# CHLRE_07g349300v5 (Uncharacterized protein), Chlamydomonas reinhardtii

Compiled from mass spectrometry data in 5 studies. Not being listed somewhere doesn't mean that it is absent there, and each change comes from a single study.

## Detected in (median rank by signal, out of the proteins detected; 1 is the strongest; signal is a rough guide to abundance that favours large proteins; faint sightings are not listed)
- cultured cells [rank 3700 of 7100 (3 studies, 2600 to 3900)]

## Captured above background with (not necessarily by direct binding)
- anti-HA pull-downs from Chlamydomonas reinhardtii cells | HA-tagged uL5 pull-down (chloramphenicol) vs untagged control pull-down | 6.7x (n=3)
- anti-HA pull-downs from Chlamydomonas reinhardtii cells | HA-tagged uS3 pull-down (chloramphenicol) vs wild-type untagged control pull-down | quantified only in uS3 chloramphenicol (n=3)
- anti-HA pull-downs of plastid ribosomes (uL5c-HA) from Chlamydomonas reinhardtii CC-1690 cells vs anti-HA pull-downs from Chlamydomonas reinhardtii CC-1690 cells without HA-tagged protein | uL5c-HA pull-down vs untagged control, both after 15 min at 40 °C | quantified only in L5-HA 15 min heat (n=3)
- anti-HA pull-downs of plastid ribosomes (uL5c-HA) from Chlamydomonas reinhardtii CC-1690 cells vs anti-HA pull-downs from Chlamydomonas reinhardtii CC-1690 cells without HA-tagged protein | uL5c-HA pull-down vs untagged control, both after 180 min at 40 °C | quantified only in L5-HA 180 min heat (n=3)